**APZ42_022928 Eukaryotic translation initiation factor 3 subunit I in Daphnia magna**

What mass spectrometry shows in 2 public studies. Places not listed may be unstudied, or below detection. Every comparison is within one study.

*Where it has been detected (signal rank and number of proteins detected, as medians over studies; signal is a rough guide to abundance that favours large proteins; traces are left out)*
- gut — no. 740 of 5000 (1 study)
- whole body — no. 830 of 4400 (1 study)
- whole organism — no. 660 of 2300 (1 study)